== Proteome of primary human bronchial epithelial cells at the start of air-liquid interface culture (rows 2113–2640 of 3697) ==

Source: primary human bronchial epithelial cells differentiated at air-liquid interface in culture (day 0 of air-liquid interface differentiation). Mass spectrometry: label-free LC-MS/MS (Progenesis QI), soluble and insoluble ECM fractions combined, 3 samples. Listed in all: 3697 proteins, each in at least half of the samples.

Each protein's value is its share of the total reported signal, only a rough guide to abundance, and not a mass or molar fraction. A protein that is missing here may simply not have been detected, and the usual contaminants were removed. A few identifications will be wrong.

Rank	Symbol	Abundance (ppm)	Seen in
2113	CAMK2G/CAMK2B	11	3/3
2114	ZRANB2	11	3/3
2115	IPO4	11	3/3
2116	BCKDHB	11	3/3
2117	TPM1	11	3/3
2118	GNL3	11	3/3
2119	ZDHHC13/ZDHHC17	11	3/3
2120	MIA2/CTAGE15/CTAGE9/…	11	3/3
2121	GLA	11	3/3
2122	LYAR	11	3/3
2123	LLGL2	11	3/3
2124	GUK1	11	3/3
2125	SMAP	11	3/3
2126	BAZ1B	11	3/3
2127	DTYMK	11	3/3
2128	BCCIP	11	3/3
2129	EFHC2	10	3/3
2130	OCIAD1	10	3/3
2131	MRPL28	10	3/3
2132	SPTLC1	10	3/3
2133	ADAM10	10	3/3
2134	PPP4R2	10	3/3
2135	ODF2	10	3/3
2136	TRAPPC3	10	3/3
2137	NHERF2	10	3/3
2138	CCDC6	10	3/3
2139	RAB35	10	3/3
2140	SARS2	10	3/3
2141	TCEA1/TCEA2	10	3/3
2142	AGPAT5	10	3/3
2143	EPS15L1	10	3/3
2144	CCN1	10	3/3
2145	MIX23	10	3/3
2146	DNAJC5	10	3/3
2147	ADD1	10	3/3
2148	RPAP3	10	3/3
2149	MPST	10	3/3
2150	TMBIM6	10	3/3
2151	PPP1R2/PPP1R2B	10	3/3
2152	PHIP/BRWD1	10	3/3
2153	HMGA2	10	3/3
2154	CXADR	10	3/3
2155	HDGFL2	10	3/3
2156	KIF27	9.9	3/3
2157	WDR54	9.9	3/3
2158	BOP1	9.9	3/3
2159	GALE	9.9	3/3
2160	UBQLN4	9.9	3/3
2161	EGFR	9.9	3/3
2162	EXOC5	9.9	3/3
2163	HNRNPLL	9.9	3/3
2164	COL4A2	9.8	3/3
2165	TXLNA	9.7	3/3
2166	SLC20A2	9.7	3/3
2167	NT5C2	9.6	3/3
2168	EI24	9.6	3/3
2169	PREB	9.6	3/3
2170	LSM7	9.6	3/3
2171	ARFGEF2	9.6	3/3
2172	RABGGTB	9.6	3/3
2173	NDUFS6	9.6	3/3
2174	OXR1	9.6	3/3
2175	TRIM22	9.5	3/3
2176	HAT1	9.5	3/3
2177	GET3	9.5	3/3
2178	ITGB5/ITGB2	9.5	3/3
2179	RAD23A	9.5	3/3
2180	CEP170B	9.5	3/3
2181	HLA-DRA	9.5	3/3
2182	VPS26B/C5orf34	9.5	3/3
2183	RUFY1	9.5	3/3
2184	PRKRA	9.4	3/3
2185	PGAP1	9.4	3/3
2186	SCAMP3	9.4	3/3
2187	UTP15	9.4	3/3
2188	ISOC2	9.4	3/3
2189	MRPL37	9.4	3/3
2190	WFS1	9.4	3/3
2191	AGPAT4	9.4	3/3
2192	RBBP7	9.3	3/3
2193	ACAD8	9.3	3/3
2194	PPP2CB	9.3	3/3
2195	GGH	9.2	3/3
2196	CLMN	9.2	3/3
2197	GIT1	9.2	3/3
2198	HEXA	9.2	3/3
2199	ACOT1	9.2	3/3
2200	PURB	9.1	3/3
2201	UBTF	9.1	3/3
2202	UBXN10	9.1	3/3
2203	CAVIN3	9	3/3
2204	TAPBP	9	3/3
2205	BBS1	9	3/3
2206	PRPS2	9	3/3
2207	MRPL3	9	3/3
2208	CIAO2B	9	3/3
2209	PITPNA	9	3/3
2210	KPNA2	9	3/3
2211	TRIM2	8.9	3/3
2212	ACP1	8.9	3/3
2213	PRKAB1	8.9	3/3
2214	COQ9	8.9	3/3
2215	SLC27A1	8.9	3/3
2216	MRPS11	8.9	3/3
2217	GALNT1/GALNT10	8.9	3/3
2218	STRN	8.8	3/3
2219	PPP1R7	8.8	3/3
2220	AP3M1/AP3M2	8.8	3/3
2221	LAMTOR2	8.8	3/3
2222	FEN1	8.8	3/3
2223	OSCP1	8.7	3/3
2224	SCYL2	8.7	3/3
2225	TOM1L2	8.7	3/3
2226	AIMP2	8.7	3/3
2227	PEX11B	8.7	3/3
2228	ELMOD2	8.7	3/3
2229	RRAD/REM1	8.6	3/3
2230	RIGI	8.6	3/3
2231	STX4	8.6	3/3
2232	PGM3	8.6	3/3
2233	ENSA	8.6	3/3
2234	TIMM44	8.6	3/3
2235	CEP43	8.6	3/3
2236	COPS5	8.6	3/3
2237	VPS28	8.6	3/3
2238	SEC14L2/SEC14L3	8.6	3/3
2239	TAP2/ABCB8	8.6	3/3
2240	LBR	8.5	3/3
2241	PELP1	8.5	3/3
2242	PRPF4	8.5	3/3
2243	MRPL38	8.5	3/3
2244	IRF6	8.5	3/3
2245	VPS52	8.5	3/3
2246	EIF3M	8.4	3/3
2247	CORO2A	8.4	3/3
2248	SCN1A	8.4	3/3
2249	PXN	8.4	3/3
2250	ANXA6	8.4	3/3
2251	RBM47/A1CF	8.4	3/3
2252	TRAM1	8.3	3/3
2253	DHX30	8.3	3/3
2254	PRPF31	8.3	3/3
2255	NT5C	8.3	3/3
2256	NEDD4L	8.3	3/3
2257	GLTP	8.3	3/3
2258	NDUFA7	8.3	3/3
2259	SYK	8.3	3/3
2260	DPP7	8.3	3/3
2261	MAOB	8.3	3/3
2262	SPRYD4	8.2	3/3
2263	NPC1	8.2	3/3
2264	PRPF6	8.2	3/3
2265	PI4K2A	8.2	3/3
2266	TM9SF1	8.2	3/3
2267	NPEPL1	8.2	3/3
2268	EPS8	8.1	3/3
2269	GCLM	8.1	3/3
2270	CD74	8.1	3/3
2271	GNPNAT1	8.1	3/3
2272	GALM	8	3/3
2273	NCK1	8	3/3
2274	SYAP1	8	3/3
2275	MLF2	8	3/3
2276	MUC4	8	3/3
2277	TRIM3	8	3/3
2278	SLC27A2	7.9	3/3
2279	PLSCR1	7.9	3/3
2280	APOOL	7.9	3/3
2281	BIRC6	7.9	3/3
2282	PHPT1	7.9	3/3
2283	DYDC2	7.9	3/3
2284	AGFG1	7.9	3/3
2285	PMVK	7.9	3/3
2286	THOP1	7.9	3/3
2287	OGDHL	7.9	3/3
2288	COPZ1	7.9	3/3
2289	FAM98A	7.8	3/3
2290	NAA16/SEL1L3	7.8	3/3
2291	CEACAM7	7.8	3/3
2292	HDAC2	7.8	3/3
2293	TRAPPC8	7.8	3/3
2294	SHMT1	7.8	3/3
2295	UQCRFS1	7.8	3/3
2296	RMDN3	7.8	3/3
2297	CHMP2A	7.8	3/3
2298	PCYT1A/PCYT1B	7.8	3/3
2299	KDM1A	7.8	3/3
2300	SAP18	7.8	3/3
2301	TOMM7	7.6	3/3
2302	MFF	7.6	3/3
2303	FBXO3	7.6	3/3
2304	VWA5A	7.6	3/3
2305	GSTM4	7.6	3/3
2306	PDP1	7.6	3/3
2307	APOBEC3C	7.6	3/3
2308	CETN2/CETN1	7.6	3/3
2309	TOP2B	7.6	3/3
2310	WNK4/WNK2	7.6	3/3
2311	ODAD4	7.5	3/3
2312	AKAP1	7.5	3/3
2313	TIAL1	7.5	3/3
2314	SYNE1	7.5	3/3
2315	MRPL9	7.5	3/3
2316	UMPS	7.5	3/3
2317	VPS13C	7.4	3/3
2318	PTBP3	7.4	3/3
2319	GK3	7.4	3/3
2320	ACY1	7.4	3/3
2321	COL4A6	7.4	3/3
2322	MRI1	7.4	3/3
2323	IFT27	7.4	3/3
2324	VANGL2	7.4	3/3
2325	MAIP1	7.4	3/3
2326	PPIH	7.4	3/3
2327	UNC93B1	7.4	3/3
2328	TMED1	7.3	3/3
2329	ANXA9	7.3	3/3
2330	MRPS2	7.3	3/3
2331	MRPS16	7.3	3/3
2332	PRPF3	7.3	3/3
2333	TSN	7.3	3/3
2334	NDUFB6	7.2	3/3
2335	TCERG1	7.2	3/3
2336	CPSF7	7.2	3/3
2337	AKR1C1/AKR1C4/AKR1D1	7.2	3/3
2338	WDR72	7.2	3/3
2339	TMED3	7.2	3/3
2340	CCDC124	7.2	3/3
2341	ADAM15	7.2	3/3
2342	NT5DC1	7.1	3/3
2343	ATP6V1H	7.1	3/3
2344	SLC35F6	7.1	3/3
2345	PRKCD	7.1	3/3
2346	PALLD/MYPN	7.1	3/3
2347	MRPL18	7.1	3/3
2348	NAA50	7.1	3/3
2349	PRKACA/PRKACB	7.1	3/3
2350	ELOVL5	7.1	3/3
2351	SYTL2	7	3/3
2352	NUP88	7	3/3
2353	KGD4	7	3/3
2354	CCDC170	7	3/3
2355	TXNIP	7	3/3
2356	FYTTD1	7	3/3
2357	MRPS22	7	3/3
2358	HTRA1	7	3/3
2359	ACSL4	7	3/3
2360	CDKN2AIP	6.9	3/3
2361	LPCAT3	6.9	3/3
2362	RFX2/RFX3	6.9	3/3
2363	CTPS2	6.9	3/3
2364	STK10	6.9	3/3
2365	B4GALT1/B4GALT5	6.9	3/3
2366	UBFD1	6.9	3/3
2367	EXD2	6.9	3/3
2368	LGALS9B	6.9	3/3
2369	UBTD1/UBTD2	6.9	3/3
2370	ACP2	6.9	3/3
2371	GLIPR2	6.8	3/3
2372	NUDCD2	6.8	3/3
2373	AGPAT3	6.8	3/3
2374	HSPBP1	6.8	3/3
2375	SPATA6	6.8	3/3
2376	USP10	6.7	3/3
2377	HBS1L	6.7	3/3
2378	SIGIRR	6.7	3/3
2379	HDHD3	6.7	3/3
2380	MRPL14	6.7	3/3
2381	MRE11	6.6	3/3
2382	AUP1	6.6	3/3
2383	CYP4X1	6.6	3/3
2384	ARMC10	6.6	3/3
2385	CSNK2A3	6.5	3/3
2386	XRN1	6.5	3/3
2387	SYTL1	6.5	3/3
2388	LRRC46	6.5	3/3
2389	PFKM	6.5	3/3
2390	CC2D2A	6.5	3/3
2391	GBF1	6.5	3/3
2392	MT-ND4	6.4	3/3
2393	NIPSNAP2	6.4	3/3
2394	DAP3	6.4	3/3
2395	TRIP6	6.4	3/3
2396	FAS	6.4	3/3
2397	LARP1	6.4	3/3
2398	RRAS2	6.4	3/3
2399	ENOPH1	6.4	3/3
2400	MRPS6	6.4	3/3
2401	RAB13	6.4	3/3
2402	FAM120B	6.4	3/3
2403	HRAS	6.4	3/3
2404	PTPN11	6.3	3/3
2405	SOAT1	6.3	3/3
2406	ATP12A	6.3	3/3
2407	TSTD1	6.3	3/3
2408	RPRD1B	6.3	3/3
2409	SLC44A4	6.2	3/3
2410	OXSM	6.2	3/3
2411	GPR89B	6.2	3/3
2412	SEC23A	6.2	3/3
2413	ECHDC1	6.2	3/3
2414	NQO2	6.2	3/3
2415	PTK2	6.1	3/3
2416	FAM3D	6.1	3/3
2417	CSK	6.1	3/3
2418	GOLPH3L	6.1	3/3
2419	PRKAR1A	6.1	3/3
2420	MAGT1	6.1	3/3
2421	MRPS26	6.1	3/3
2422	GSK3B	6.1	3/3
2423	PCNP	6	3/3
2424	SNRPC	6	3/3
2425	DDX50	6	3/3
2426	SUPT5H	6	3/3
2427	EHD2	6	3/3
2428	SCRIB	6	3/3
2429	DNAI1	5.9	3/3
2430	TMEM11	5.9	3/3
2431	CES2	5.9	3/3
2432	MT-ND2	5.9	3/3
2433	LY75	5.9	3/3
2434	CLUH/PCDHAC2	5.9	3/3
2435	MFGE8	5.9	3/3
2436	GYG1	5.9	3/3
2437	DGLUCY/IL1RAPL2	5.9	3/3
2438	NKRF	5.9	3/3
2439	PPIP5K1	5.8	3/3
2440	NUP54	5.8	3/3
2441	SAFB2	5.8	3/3
2442	PDXDC1	5.8	3/3
2443	SEPTIN8/SEPTIN6	5.8	3/3
2444	ADSL	5.8	3/3
2445	NME5	5.8	3/3
2446	ROPN1L	5.8	3/3
2447	LGALS8	5.8	3/3
2448	MRPL19	5.7	3/3
2449	RIPK1	5.7	3/3
2450	ELP1	5.7	3/3
2451	GNA11/GNAZ	5.7	3/3
2452	KPNA1	5.7	3/3
2453	DNAJC8	5.7	3/3
2454	GMPPA	5.6	3/3
2455	RNF213/MBTPS1	5.6	3/3
2456	CFAP57	5.6	3/3
2457	MRPS17	5.6	3/3
2458	PARVA/PARVB	5.6	3/3
2459	FBP1	5.6	3/3
2460	ASCC3	5.5	3/3
2461	MTHFD2	5.5	3/3
2462	TBC1D9B	5.4	3/3
2463	RAB3GAP1	5.4	3/3
2464	PTK7	5.4	3/3
2465	LAMB1	5.4	3/3
2466	C11orf54	5.4	3/3
2467	COL4A5	5.4	3/3
2468	CPSF1	5.4	3/3
2469	RPL7L1/MYH16	5.4	3/3
2470	MELTF	5.4	3/3
2471	CHCHD2/CHCHD2P9	5.4	3/3
2472	HSPA2	5.4	3/3
2473	SORBS2	5.4	3/3
2474	GAPDHS	5.4	3/3
2475	VPS25	5.4	3/3
2476	COL3A1	5.3	3/3
2477	EXOSC8	5.3	3/3
2478	DCDC2B	5.3	3/3
2479	LRPAP1	5.3	3/3
2480	CCDC43	5.3	3/3
2481	SNAP23	5.3	3/3
2482	ZC3H18	5.3	3/3
2483	UGT1A6/UGT1A9/UGT1A1	5.3	3/3
2484	CCDC39	5.3	3/3
2485	STX18	5.3	3/3
2486	PIERCE1	5.3	3/3
2487	EPM2AIP1	5.3	3/3
2488	BAG6	5.3	3/3
2489	PES1	5.2	3/3
2490	CPSF2	5.2	3/3
2491	SLC38A5	5.2	3/3
2492	GSTM1	5.2	3/3
2493	NUP214	5.2	3/3
2494	ZRANB3	5.2	3/3
2495	WNT9A	5.2	3/3
2496	LOXL2	5.2	3/3
2497	MAP7D1	5.2	3/3
2498	SQLE	5.2	3/3
2499	PTMA	5.1	3/3
2500	HCFC1	5.1	3/3
2501	CUL1	5.1	3/3
2502	SMARCB1	5.1	3/3
2503	SEC24A	5.1	3/3
2504	WBP11	5.1	3/3
2505	DYNLL2	5.1	3/3
2506	MLF1	5.1	3/3
2507	DHRS3	5.1	3/3
2508	UBA5	5	3/3
2509	DPP9	5	3/3
2510	YARS2	5	3/3
2511	SMU1	5	3/3
2512	RRP9	5	2/3
2513	PRPSAP2	5	3/3
2514	PPIL3	5	3/3
2515	NIPSNAP3A	5	3/3
2516	CHP1	4.9	3/3
2517	MCAM	4.9	3/3
2518	SNTB2	4.9	3/3
2519	ADIRF	4.9	3/3
2520	SKIC8	4.9	3/3
2521	SURF6	4.9	3/3
2522	GTF3C2	4.9	3/3
2523	ATP6V0C	4.8	3/3
2524	ABCB6	4.8	3/3
2525	YY1/YY2	4.8	3/3
2526	MT-ND3	4.8	3/3
2527	NOMO1	4.8	3/3
2528	DYNLT1	4.7	3/3
2529	RDH13	4.7	3/3
2530	RHEB	4.7	3/3
2531	SLC25A20	4.7	3/3
2532	NBAS	4.7	3/3
2533	ABLIM1	4.7	3/3
2534	ODAD2	4.7	3/3
2535	STUB1	4.7	3/3
2536	TP53I3	4.7	3/3
2537	LRRC57	4.7	3/3
2538	ABHD14B	4.7	3/3
2539	DNAH6	4.7	3/3
2540	IFT88	4.7	3/3
2541	MRPS15	4.6	3/3
2542	CLNS1A	4.6	3/3
2543	PPP6R3	4.6	3/3
2544	TSPAN6	4.6	3/3
2545	EOGT	4.6	3/3
2546	DPYSL3	4.6	3/3
2547	XRCC1	4.6	3/3
2548	AKAP8	4.6	3/3
2549	ANO10	4.6	3/3
2550	ODAD1	4.6	3/3
2551	PIGU	4.6	3/3
2552	TPD52L1	4.6	3/3
2553	MOV10	4.6	3/3
2554	FMR1	4.5	3/3
2555	GTF2B	4.5	3/3
2556	EFEMP1	4.5	3/3
2557	ACOX3	4.5	3/3
2558	C1orf87	4.5	3/3
2559	AP1M1	4.5	3/3
2560	RANBP3	4.5	3/3
2561	GNS	4.5	3/3
2562	TMX4	4.5	3/3
2563	COQ7	4.5	3/3
2564	EXOC1	4.5	3/3
2565	MAPK13	4.5	3/3
2566	ADPRS	4.5	3/3
2567	DSC2	4.5	3/3
2568	PPP2R5E	4.5	3/3
2569	MRPL21	4.4	3/3
2570	ENDOG	4.4	3/3
2571	COA6	4.4	3/3
2572	NUP160	4.4	3/3
2573	CASP7	4.4	3/3
2574	POC5	4.4	3/3
2575	ALDH5A1	4.4	3/3
2576	STAM2	4.4	3/3
2577	PAK4	4.4	3/3
2578	GAK	4.4	3/3
2579	ARMCX3	4.4	3/3
2580	MCFD2	4.4	3/3
2581	CCDC181	4.4	3/3
2582	NUP98	4.4	3/3
2583	SMC4	4.4	3/3
2584	EXOC8	4.4	3/3
2585	RPRD1A	4.4	3/3
2586	UBQLN2	4.3	3/3
2587	ACACA/ACACB	4.3	3/3
2588	DUSP3	4.3	3/3
2589	GALNT5	4.3	3/3
2590	ARHGAP5	4.3	3/3
2591	WDR46	4.3	3/3
2592	RHOC/PLD6	4.3	3/3
2593	RDH14	4.3	3/3
2594	SNX5	4.3	3/3
2595	MECP2	4.3	3/3
2596	ENKUR	4.3	3/3
2597	AUH	4.3	3/3
2598	MVB12A	4.3	3/3
2599	GOLGA5	4.3	3/3
2600	GRK2/GRK3	4.3	3/3
2601	CFAP77	4.2	3/3
2602	MRPS18A	4.2	3/3
2603	SCAMP1	4.2	3/3
2604	SVIL	4.2	3/3
2605	CHMP6	4.2	3/3
2606	SULT1A3/SULT1A1/SULT1A2	4.2	3/3
2607	ACTL6A	4.2	3/3
2608	APPL2	4.2	3/3
2609	ALDH1L1/ALDH1L2	4.2	3/3
2610	ATRX	4.2	2/3
2611	THUMPD1	4.2	3/3
2612	ALDH16A1	4.2	3/3
2613	NUDT2	4.2	3/3
2614	RBM26	4.1	3/3
2615	WDR19	4.1	3/3
2616	PRPSAP1	4.1	3/3
2617	COMTD1	4.1	3/3
2618	SAMD1	4.1	3/3
2619	PFKFB2	4.1	3/3
2620	ZMYND10	4.1	3/3
2621	PACRG	4.1	3/3
2622	SEC24B	4.1	3/3
2623	SPA17	4.1	3/3
2624	MAP2K2	4.1	3/3
2625	BTBD7	4	3/3
2626	DNAAF1	4	3/3
2627	UROD	4	3/3
2628	ALG11	4	3/3
2629	EIF1/EIF1B	4	3/3
2630	AP2S1	4	3/3
2631	DUOX1/DUOX2	4	3/3
2632	DPY19L1	4	3/3
2633	PEX19	4	3/3
2634	KDF1	4	3/3
2635	RPS6KA1/MAPKAPK5	4	3/3
2636	TAX1BP3	3.9	3/3
2637	TWF2	3.9	3/3
2638	CNOT1	3.9	3/3
2639	RSU1	3.9	3/3
2640	DDI2	3.9	3/3